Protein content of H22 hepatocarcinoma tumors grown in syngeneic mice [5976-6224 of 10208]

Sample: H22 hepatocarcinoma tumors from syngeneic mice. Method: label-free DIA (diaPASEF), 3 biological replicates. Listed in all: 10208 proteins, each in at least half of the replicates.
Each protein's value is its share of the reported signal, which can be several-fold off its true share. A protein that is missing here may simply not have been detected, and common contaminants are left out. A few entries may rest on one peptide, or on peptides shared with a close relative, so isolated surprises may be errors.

| Symbol | Protein id | Protein | Amount (ppm) | Seen in |
| --- | --- | --- | --- | --- |
| Aurka | P97477 | Aurora kinase A | 8.1 | 3/3 |
| Ercc4 | Q9QZD4 | DNA repair endonuclease XPF | 8.1 | 3/3 |
| Cenpk | Q9ESN5 | Centromere protein K | 8.1 | 3/3 |
| Bloc1s3 | Q5U5M8 | Biogenesis of lysosome-related organelles complex 1 subunit 3 | 8.1 | 3/3 |
| Btk | P35991 | Tyrosine-protein kinase BTK | 8.1 | 3/3 |
| Mfap5 | Q9QZJ6 | Microfibrillar-associated protein 5 | 8.1 | 3/3 |
| Rrp7a | Q9D1C9 | Ribosomal RNA-processing protein 7 homolog A | 8.1 | 3/3 |
| Ferry3 | Q91YN0 | FERRY endosomal RAB5 effector complex subunit 3 | 8.1 | 3/3 |
| Tefm | Q5SSK3 | Transcription elongation factor, mitochondrial | 8.1 | 3/3 |
| Pik3ca | P42337 | Phosphatidylinositol 4,5-bisphosphate 3-kinase catalytic subunit alpha isoform | 8.1 | 3/3 |
| Med28 | Q920D3 | Mediator of RNA polymerase II transcription subunit 28 | 8.1 | 3/3 |
| Gls2 | Q571F8 | Glutaminase liver isoform, mitochondrial | 8.1 | 3/3 |
| Slc25a42 | Q8R0Y8 | Mitochondrial coenzyme A transporter SLC25A42 | 8.1 | 3/3 |
| Trir | Q9D735 | Telomerase RNA component interacting RNase | 8.1 | 3/3 |
| Rnf25 | Q9QZR0 | E3 ubiquitin-protein ligase RNF25 | 8.1 | 3/3 |
| Acy3 | Q91XE4 | N-acyl-aromatic-L-amino acid amidohydrolase (carboxylate-forming) | 8.1 | 3/3 |
| Riox1 | Q9JJF3 | Ribosomal oxygenase 1 | 8.1 | 3/3 |
| Usp3 | Q91W36 | Ubiquitin carboxyl-terminal hydrolase 3 | 8.1 | 3/3 |
| Sdc4 | O35988 | Syndecan-4 | 8.1 | 3/3 |
| Myo7a | P97479 | Unconventional myosin-VIIa | 8.1 | 3/3 |
| Sik3 | Q6P4S6 | Serine/threonine-protein kinase SIK3 | 8.1 | 3/3 |
| Lyst | P97412 | Lysosomal-trafficking regulator | 8.1 | 3/3 |
| Tecpr1 | Q80VP0 | Tectonin beta-propeller repeat-containing protein 1 | 8.1 | 3/3 |
| Pole2 | O54956 | DNA polymerase epsilon subunit 2 | 8 | 3/3 |
| Tmem179b | Q9CY24 | Transmembrane protein 179B | 8 | 3/3 |
| Slfn5 | Q8CBA2 | Schlafen family member 5 | 8 | 3/3 |
| Knop1 | Q9Z2Q2 | Lysine-rich nucleolar protein 1 | 8 | 3/3 |
| Fam32a | Q9CR80 | Protein FAM32A | 8 | 3/3 |
| Map3k7 | Q62073 | Mitogen-activated protein kinase kinase kinase 7 | 8 | 3/3 |
| Phkb | Q7TSH2 | Phosphorylase b kinase regulatory subunit beta | 8 | 3/3 |
| Ubap1 | Q8BH48 | Ubiquitin-associated protein 1 | 8 | 3/3 |
| Yipf6 | Q8BR70 | Protein YIPF6 | 8 | 3/3 |
| Sigirr | Q9JLZ8 | Single Ig IL-1-related receptor | 8 | 3/3 |
| Itga2 | Q62469 | Integrin alpha-2 | 8 | 3/3 |
| Mis12 | Q9CY25 | Protein MIS12 homolog | 8 | 3/3 |
| Vps72 | Q62481 | Vacuolar protein sorting-associated protein 72 homolog | 8 | 3/3 |
| Ctdspl | P58465 | CTD small phosphatase-like protein | 8 | 3/3 |
| Malt1 | Q2TBA3 | Mucosa-associated lymphoid tissue lymphoma translocation protein 1 homolog | 8 | 3/3 |
| Snap47 | Q8R570 | Synaptosomal-associated protein 47 | 8 | 3/3 |
| Snx16 | Q8C080 | Sorting nexin-16 | 8 | 3/3 |
| Neo1 | P97798 | Neogenin | 8 | 3/3 |
| Zdhhc6 | Q9CPV7 | Palmitoyltransferase ZDHHC6 | 8 | 3/3 |
| B3gnt3 | Q5JCS9 | N-acetyllactosaminide beta-1,3-N-acetylglucosaminyltransferase 3 | 7.9 | 3/3 |
| Cyth2 | P63034 | Cytohesin-2 | 7.9 | 3/3 |
| Pcdhb14 | Q6PB90 | Protocadherin beta-14 | 7.9 | 3/3 |
| Gimap9 | G3X987 | GTPase IMAP family member 9 | 7.9 | 3/3 |
| Gpr89 | Q8BS95 | Golgi pH regulator | 7.9 | 3/3 |
| Enpp1 | P06802 | Ectonucleotide pyrophosphatase/phosphodiesterase family member 1 | 7.9 | 3/3 |
| Agap1 | Q8BXK8 | Arf-GAP with GTPase, ANK repeat and PH domain-containing protein 1 | 7.9 | 3/3 |
| Usp36 | B1AQJ2 | Ubiquitin carboxyl-terminal hydrolase 36 | 7.9 | 3/3 |
| Ifrd1 | P19182 | Interferon-related developmental regulator 1 | 7.9 | 3/3 |
| Akirin1 | Q99LF1 | Akirin-1 | 7.9 | 3/3 |
| Lrsam1 | Q80ZI6 | E3 ubiquitin-protein ligase LRSAM1 | 7.9 | 3/3 |
| Ncapd3 | Q6ZQK0 | Condensin-2 complex subunit D3 | 7.9 | 3/3 |
| Leprotl1 | Q9CQ74 | Leptin receptor overlapping transcript-like 1 | 7.9 | 3/3 |
| Cdv3 | Q4VAA2 | Protein CDV3 | 7.9 | 3/3 |
| Arsa | P50428 | Arylsulfatase A | 7.9 | 3/3 |
| Atf7 | Q8R0S1 | Cyclic AMP-dependent transcription factor ATF-7 | 7.9 | 3/3 |
| Fyco1 | Q8VDC1 | FYVE and coiled-coil domain-containing protein 1 | 7.9 | 3/3 |
| Tbc1d25 | A1A5B6 | TBC1 domain family member 25 | 7.9 | 3/3 |
| Mccc2 | Q3ULD5 | Methylcrotonoyl-CoA carboxylase beta chain, mitochondrial | 7.9 | 3/3 |
| Spindoc | Q05AH6 | Spindlin interactor and repressor of chromatin-binding protein | 7.9 | 3/3 |
| Rbms3 | Q8BWL5 | RNA-binding motif, single-stranded-interacting protein 3 | 7.9 | 3/3 |
| Pdcd1lg2 | Q9WUL5 | Programmed cell death 1 ligand 2 | 7.9 | 3/3 |
| Parp10 | Q8CIE4 | Protein mono-ADP-ribosyltransferase PARP10 | 7.9 | 3/3 |
| Mfap3 | Q922T2 | Microfibril-associated glycoprotein 3 | 7.9 | 3/3 |
| Lmtk2 | Q3TYD6 | Serine/threonine-protein kinase LMTK2 | 7.9 | 3/3 |
| Ndufaf7 | Q9CWG8 | Protein arginine methyltransferase NDUFAF7, mitochondrial | 7.9 | 3/3 |
| Ablim3 | Q69ZX8 | Actin-binding LIM protein 3 | 7.9 | 3/3 |
| Wdr47 | Q8CGF6 | WD repeat-containing protein 47 | 7.9 | 3/3 |
| Slc20a1 | Q61609 | Sodium-dependent phosphate transporter 1 | 7.9 | 3/3 |
| Smyd1 | P97443 | Histone-lysine N-methyltransferase Smyd1 | 7.9 | 3/3 |
| Ncoa3 | O09000 | Nuclear receptor coactivator 3 | 7.9 | 3/3 |
| Sfxn5 | Q925N0 | Sideroflexin-5 | 7.9 | 3/3 |
| Klf13 | Q9JJZ6 | Krueppel-like factor 13 | 7.8 | 3/3 |
| Ntaq1 | Q80WB5 | Protein N-terminal glutamine amidohydrolase | 7.8 | 3/3 |
| Tlk2 | O55047 | Serine/threonine-protein kinase tousled-like 2 | 7.8 | 3/3 |
| Rgs10 | Q9CQE5 | Regulator of G-protein signaling 10 | 7.8 | 3/3 |
| Ankrd46 | Q8BTZ5 | Ankyrin repeat domain-containing protein 46 | 7.8 | 3/3 |
| Rgp1 | Q8BHT7 | RAB6A-GEF complex partner protein 2 | 7.8 | 3/3 |
| Ormdl1 | Q921I0 | ORM1-like protein 1 | 7.8 | 3/3 |
| Usp34 | Q6ZQ93 | Ubiquitin carboxyl-terminal hydrolase 34 | 7.8 | 3/3 |
| Sbf1 | Q6ZPE2 | Myotubularin-related protein 5 | 7.8 | 3/3 |
| Adam15 | O88839 | Disintegrin and metalloproteinase domain-containing protein 15 | 7.8 | 3/3 |
| Pvalb | P32848 | Parvalbumin alpha | 7.8 | 3/3 |
| Ccnd1 | P25322 | G1/S-specific cyclin-D1 | 7.8 | 3/3 |
| Trp53i11 | Q4QQM4 | Tumor protein p53-inducible protein 11 | 7.8 | 3/3 |
| Tmem50b | Q9D1X9 | Transmembrane protein 50B | 7.8 | 3/3 |
| Nuf2 | Q99P69 | Kinetochore protein Nuf2 | 7.8 | 3/3 |
| Jmy | Q9QXM1 | Junction-mediating and -regulatory protein | 7.8 | 3/3 |
| Thap11 | Q9JJD0 | THAP domain-containing protein 11 | 7.8 | 3/3 |
| Lrrc14 | Q8VC16 | Leucine-rich repeat-containing protein 14 | 7.8 | 3/3 |
| Abhd1 | Q9QZC8 | Protein ABHD1 | 7.8 | 3/3 |
| Phldb2 | Q8K1N2 | Pleckstrin homology-like domain family B member 2 | 7.8 | 3/3 |
| Fibp | Q9JI19 | Acidic fibroblast growth factor intracellular-binding protein | 7.8 | 3/3 |
| Rsrc2 | A2RTL5 | Arginine/serine-rich coiled-coil protein 2 | 7.8 | 3/3 |
| Tmub1 | Q9JMG3 | Transmembrane and ubiquitin-like domain-containing protein 1 | 7.8 | 3/3 |
| Mrs2 | Q5NCE8 | Magnesium transporter MRS2 homolog, mitochondrial | 7.8 | 3/3 |
| Znf280d | Q68FE8 | Zinc finger protein 280D | 7.8 | 3/3 |
| Nsd3 | Q6P2L6 | Histone-lysine N-methyltransferase NSD3 | 7.7 | 3/3 |
| Tanc1 | Q0VGY8 | Protein TANC1 | 7.7 | 3/3 |
| Csnk1e | Q9JMK2 | Casein kinase I isoform epsilon | 7.7 | 3/3 |
| St6galnac4 | Q9R2B6 | Alpha-N-acetyl-neuraminyl-2,3-beta-galactosyl-1,3-N-acetyl-galactosaminide alpha-2,6-sialyltransferase | 7.7 | 3/3 |
| Il10rb | Q61190 | Interleukin-10 receptor subunit beta | 7.7 | 3/3 |
| Cdr2l | A2A6T1 | Cerebellar degeneration-related protein 2-like | 7.7 | 3/3 |
| Srek1 | Q8BZX4 | Splicing regulatory glutamine/lysine-rich protein 1 | 7.7 | 3/3 |
| Nfat5 | Q9WV30 | Nuclear factor of activated T-cells 5 | 7.7 | 3/3 |
| Tonsl | Q6NZL6 | Tonsoku-like protein | 7.7 | 3/3 |
| Il36g | Q8R460 | Interleukin-36 gamma | 7.7 | 3/3 |
| Susd2 | Q9DBX3 | Sushi domain-containing protein 2 | 7.7 | 3/3 |
| Pus7l | Q8CE46 | Pseudouridylate synthase PUS7L | 7.7 | 3/3 |
| Mzt2 | Q9CQ25 | Mitotic-spindle organizing protein 2 | 7.7 | 3/3 |
| Prkcb | P68404 | Protein kinase C beta type | 7.7 | 3/3 |
| Zeb1 | Q64318 | Zinc finger E-box-binding homeobox 1 | 7.7 | 3/3 |
| Dgcr8 | Q9EQM6 | Microprocessor complex subunit DGCR8 | 7.7 | 3/3 |
| Zer1 | Q80ZJ6 | Protein zer-1 homolog | 7.7 | 3/3 |
| Cln5 | Q3UMW8 | Bis(monoacylglycero)phosphate synthase CLN5 | 7.7 | 3/3 |
| Tpst1 | O70281 | Protein-tyrosine sulfotransferase 1 | 7.7 | 3/3 |
| Nudt16 | Q6P3D0 | U8 snoRNA-decapping enzyme | 7.7 | 3/3 |
| Vps37c | Q8R105 | Vacuolar protein sorting-associated protein 37C | 7.7 | 3/3 |
| Ca9 | Q8VHB5 | Carbonic anhydrase 9 | 7.7 | 2/3 |
| Tdrd3 | Q91W18 | Tudor domain-containing protein 3 | 7.7 | 3/3 |
| Mrpl57 | Q9CQF8 | Large ribosomal subunit protein mL63 | 7.7 | 3/3 |
| Ptprcap | Q64697 | Protein tyrosine phosphatase receptor type C-associated protein | 7.7 | 3/3 |
| Gxylt1 | Q3UHH8 | Glucoside xylosyltransferase 1 | 7.7 | 3/3 |
| Vldlr | P98156 | Very low-density lipoprotein receptor | 7.7 | 3/3 |
| Thbs4 | Q9Z1T2 | Thrombospondin-4 | 7.7 | 3/3 |
| Eaf1 | Q9D4C5 | ELL-associated factor 1 | 7.7 | 3/3 |
| Kbtbd4 | Q8R179 | Kelch repeat and BTB domain-containing protein 4 | 7.7 | 3/3 |
| Dok2 | O70469 | Docking protein 2 | 7.6 | 3/3 |
| Dock11 | A2AF47 | Dedicator of cytokinesis protein 11 | 7.6 | 3/3 |
| Tmem230 | Q8CIB6 | Transmembrane protein 230 | 7.6 | 3/3 |
| Gtf2h3 | Q8VD76 | General transcription factor IIH subunit 3 | 7.6 | 3/3 |
| Haus7 | Q8BKT8 | HAUS augmin-like complex subunit 7 | 7.6 | 3/3 |
| Tsen54 | Q8C2A2 | tRNA-splicing endonuclease subunit Sen54 | 7.6 | 3/3 |
| Haus2 | Q9CQS9 | HAUS augmin-like complex subunit 2 | 7.6 | 3/3 |
| Ahdc1 | Q6PAL7 | Transcription factor Gibbin | 7.6 | 3/3 |
| Cdca5 | Q9CPY3 | Sororin | 7.6 | 3/3 |
| Kifap3 | P70188 | Kinesin-associated protein 3 | 7.6 | 3/3 |
| Rnaseh1 | O70338 | Ribonuclease H1 | 7.6 | 3/3 |
| Map7d3 | A2AEY4 | MAP7 domain-containing protein 3 | 7.6 | 3/3 |
| F9 | P16294 | Coagulation factor IX | 7.6 | 3/3 |
| Reep6 | Q9JM62 | Receptor expression-enhancing protein 6 | 7.6 | 3/3 |
| Mto1 | Q923Z3 | 5-taurinomethyluridine-[tRNA] synthase subunit MTO1, mitochondrial | 7.6 | 3/3 |
| Podn | Q7TQ62 | Podocan | 7.6 | 3/3 |
| Tsc1 | Q9EP53 | Hamartin | 7.6 | 3/3 |
| Atrn | Q9WU60 | Attractin | 7.5 | 3/3 |
| Taf1 | Q80UV9 | Transcription initiation factor TFIID subunit 1 | 7.5 | 3/3 |
| Camlg | P49070 | Guided entry of tail-anchored proteins factor CAMLG | 7.5 | 3/3 |
| Stard7 | Q8R1R3 | StAR-related lipid transfer protein 7, mitochondrial | 7.5 | 3/3 |
| Naf1 | Q3UMQ8 | H/ACA ribonucleoprotein complex non-core subunit NAF1 | 7.5 | 3/3 |
| Gpr141 | Q7TQP0 | Probable G-protein coupled receptor 141 | 7.5 | 3/3 |
| Kdm3a | Q6PCM1 | Lysine-specific demethylase 3A | 7.5 | 3/3 |
| Arhgef12 | Q8R4H2 | Rho guanine nucleotide exchange factor 12 | 7.5 | 3/3 |
| Scd2 | P13011 | Stearoyl-CoA desaturase 2 | 7.5 | 3/3 |
| Rasa4 | Q6PFQ7 | Ras GTPase-activating protein 4 | 7.5 | 3/3 |
| Ttc7b | E9Q6P5 | Tetratricopeptide repeat protein 7B | 7.5 | 3/3 |
| Cenph | Q9QYM8 | Centromere protein H | 7.5 | 3/3 |
| Wdr13 | Q91V09 | WD repeat-containing protein 13 | 7.5 | 3/3 |
| Slc27a1 | Q60714 | Long-chain fatty acid transport protein 1 | 7.5 | 3/3 |
| Ska3 | Q8C263 | SKA complex subunit 3 | 7.5 | 3/3 |
| Ndc80 | Q9D0F1 | Kinetochore protein NDC80 homolog | 7.5 | 3/3 |
| Ap4m1 | Q9JKC7 | AP-4 complex subunit mu-1 | 7.5 | 3/3 |
| Rspry1 | Q8BVR6 | RING finger and SPRY domain-containing protein 1 | 7.5 | 3/3 |
| Retreg3 | Q9CQV4 | Reticulophagy regulator 3 | 7.5 | 3/3 |
| Kxd1 | Q80XH1 | KxDL motif-containing protein 1 | 7.5 | 3/3 |
| Smim20 | D3Z7Q2 | Small integral membrane protein 20 | 7.5 | 3/3 |
| Nsun6 | Q7TS68 | tRNA (cytosine(72)-C(5))-methyltransferase NSUN6 | 7.5 | 3/3 |
| Tfeb | Q9R210 | Transcription factor EB | 7.5 | 3/3 |
| Sdf4 | Q61112 | 45 kDa calcium-binding protein | 7.5 | 3/3 |
| Golga4 | Q91VW5 | Golgin subfamily A member 4 | 7.5 | 3/3 |
| Inpp5f | Q8CDA1 | Phosphatidylinositide phosphatase SAC2 | 7.4 | 3/3 |
| Dnmt3a | O88508 | DNA (cytosine-5)-methyltransferase 3A | 7.4 | 3/3 |
| Polk | Q9QUG2 | DNA polymerase kappa | 7.4 | 3/3 |
| Icam2 | P35330 | Intercellular adhesion molecule 2 | 7.4 | 3/3 |
| Fes | P16879 | Tyrosine-protein kinase Fes/Fps | 7.4 | 3/3 |
| Fggy | A2AJL3 | FGGY carbohydrate kinase domain-containing protein | 7.4 | 3/3 |
| Pls1 | Q3V0K9 | Plastin-1 | 7.4 | 3/3 |
| Mtf2 | Q02395 | Metal-response element-binding transcription factor 2 | 7.4 | 3/3 |
| Smim8 | Q9CQQ0 | Small integral membrane protein 8 | 7.4 | 3/3 |
| Arl2bp | Q9D385 | ADP-ribosylation factor-like protein 2-binding protein | 7.4 | 3/3 |
| Polrmt | Q8BKF1 | DNA-directed RNA polymerase, mitochondrial | 7.4 | 3/3 |
| Dicer1 | Q8R418 | Endoribonuclease Dicer | 7.4 | 3/3 |
| Gpcpd1 | Q8C0L9 | Glycerophosphocholine phosphodiesterase GPCPD1 | 7.4 | 3/3 |
| Klra2 | Q60660 | Killer cell lectin-like receptor 2 | 7.4 | 3/3 |
| P3h3 | Q8CG70 | Prolyl 3-hydroxylase 3 | 7.4 | 3/3 |
| Fam241a | Q9CZL2 | Uncharacterized protein FAM241A | 7.4 | 3/3 |
| Pgm2l1 | Q8CAA7 | Glucose 1,6-bisphosphate synthase | 7.4 | 3/3 |
| Smap | Q9R0P4 | Small acidic protein | 7.4 | 3/3 |
| Myh1 | Q5SX40 | Myosin-1 | 7.4 | 3/3 |
| Znf507 | Q6ZPY5 | Zinc finger protein 507 | 7.4 | 3/3 |
| Scrn2 | Q8VCA8 | Secernin-2 | 7.4 | 3/3 |
| Stab2 | Q8R4U0 | Stabilin-2 | 7.4 | 3/3 |
| Wdr73 | Q9CWR1 | Integrator complex assembly factor WDR73 | 7.4 | 3/3 |
| Arrdc1 | Q99KN1 | Arrestin domain-containing protein 1 | 7.4 | 3/3 |
| Dyrk1a | Q61214 | Dual specificity tyrosine-phosphorylation-regulated kinase 1A | 7.4 | 3/3 |
| Palm | Q9Z0P4 | Paralemmin-1 | 7.4 | 3/3 |
| Tmem177 | Q8BPE4 | Transmembrane protein 177 | 7.4 | 3/3 |
| Taf6l | Q8R2K4 | TAF6-like RNA polymerase II p300/CBP-associated factor-associated factor 65 kDa subunit 6L | 7.4 | 3/3 |
| Dpp4 | P28843 | Dipeptidyl peptidase 4 | 7.4 | 3/3 |
| Ankrd40 | Q5SUE8 | Ankyrin repeat domain-containing protein 40 | 7.4 | 3/3 |
| Pbx2 | O35984 | Pre-B-cell leukemia transcription factor 2 | 7.4 | 3/3 |
| Mapre3 | Q6PER3 | Microtubule-associated protein RP/EB family member 3 | 7.3 | 3/3 |
| Lancl3 | Q8CD19 | LanC-like protein 3 | 7.3 | 3/3 |
| Fpgt | G5E8F4 | Fucose-1-phosphate guanylyltransferase | 7.3 | 3/3 |
| Farp1 | F8VPU2 | FERM, ARHGEF and pleckstrin domain-containing protein 1 | 7.3 | 3/3 |
| Atp1a3 | Q6PIC6 | Sodium/potassium-transporting ATPase subunit alpha-3 | 7.3 | 3/3 |
| Spc25 | Q3UA16 | Kinetochore protein Spc25 | 7.3 | 3/3 |
| Tnip1 | Q9WUU8 | TNFAIP3-interacting protein 1 | 7.3 | 3/3 |
| Dnajc17 | Q91WT4 | DnaJ homolog subfamily C member 17 | 7.3 | 3/3 |
| Naprt | Q8CC86 | Nicotinate phosphoribosyltransferase | 7.3 | 3/3 |
| Slc6a9 | P28571 | Sodium- and chloride-dependent glycine transporter 1 | 7.3 | 3/3 |
| Ablim1 | Q8K4G5 | Actin-binding LIM protein 1 | 7.3 | 3/3 |
| Spon1 | Q8VCC9 | Spondin-1 | 7.3 | 3/3 |
| Prrc2b | Q7TPM1 | Protein PRRC2B | 7.3 | 3/3 |
| Fiz1 | Q9WTJ4 | Flt3-interacting zinc finger protein 1 | 7.3 | 3/3 |
| Topbp1 | Q6ZQF0 | DNA topoisomerase 2-binding protein 1 | 7.3 | 3/3 |
| Csf2ra | Q00941 | Granulocyte-macrophage colony-stimulating factor receptor subunit alpha | 7.3 | 3/3 |
| Slc5a6 | Q5U4D8 | Sodium-dependent multivitamin transporter | 7.3 | 3/3 |
| Pus10 | Q9D3U0 | tRNA pseudouridine synthase Pus10 | 7.3 | 3/3 |
| Itpk1 | Q8BYN3 | Inositol-tetrakisphosphate 1-kinase | 7.3 | 3/3 |
| Dnajc16 | Q80TN4 | DnaJ homolog subfamily C member 16 | 7.3 | 3/3 |
| Pde2a | Q922S4 | cGMP-dependent 3',5'-cyclic phosphodiesterase | 7.3 | 3/3 |
| Glt8d1 | Q6NSU3 | Glycosyltransferase 8 domain-containing protein 1 | 7.3 | 3/3 |
| Pacsin3 | Q99JB8 | Protein kinase C and casein kinase II substrate protein 3 | 7.3 | 3/3 |
| Rock1 | P70335 | Rho-associated protein kinase 1 | 7.3 | 3/3 |
| Gnptab | Q69ZN6 | N-acetylglucosamine-1-phosphotransferase subunits alpha/beta | 7.3 | 3/3 |
| Myl3 | P09542 | Myosin light chain 3 | 7.3 | 3/3 |
| Xxylt1 | Q3U4G3 | Xyloside xylosyltransferase 1 | 7.3 | 3/3 |
| Znf511 | Q6P0X2 | Zinc finger protein 511 | 7.2 | 3/3 |
| Hspb6 | Q5EBG6 | Heat shock protein beta-6 | 7.2 | 3/3 |
| Papolg | Q6PCL9 | Poly(A) polymerase gamma | 7.2 | 3/3 |
| Atraid | Q6PGD0 | All-trans retinoic acid-induced differentiation factor | 7.2 | 3/3 |
| Tmem135 | Q9CYV5 | Transmembrane protein 135 | 7.2 | 3/3 |
| Med15 | Q924H2 | Mediator of RNA polymerase II transcription subunit 15 | 7.2 | 3/3 |
| Q9CR55 | Q9CR55 | UPF0547 protein C16orf87 homolog | 7.2 | 3/3 |
| Gzmd | P11033 | Granzyme D | 7.2 | 2/3 |
| Alg6 | Q3TAE8 | Dolichyl pyrophosphate Man9GlcNAc2 alpha-1,3-glucosyltransferase | 7.2 | 3/3 |
| Q9D7E4 | Q9D7E4 | UPF0449 protein C19orf25 homolog | 7.2 | 3/3 |
| Kcnn4 | O89109 | Intermediate conductance calcium-activated potassium channel protein 4 | 7.2 | 3/3 |
| Bcam | Q9R069 | Basal cell adhesion molecule | 7.2 | 3/3 |
| Plxna3 | P70208 | Plexin-A3 | 7.2 | 3/3 |
| Fbxo42 | Q6PDJ6 | F-box only protein 42 | 7.2 | 3/3 |
| Arhgef5 | E9Q7D5 | Rho guanine nucleotide exchange factor 5 | 7.2 | 3/3 |
| Creld1 | Q91XD7 | Protein disulfide isomerase Creld1 | 7.2 | 3/3 |
| Epm2aip1 | Q8VEH5 | EPM2A-interacting protein 1 | 7.2 | 3/3 |
| Egln3 | Q91UZ4 | Prolyl hydroxylase EGLN3 | 7.2 | 3/3 |
| Mul1 | Q8VCM5 | Mitochondrial ubiquitin ligase activator of NFKB 1 | 7.2 | 3/3 |
| Ccdc137 | Q8R0K4 | Coiled-coil domain-containing protein 137 | 7.2 | 3/3 |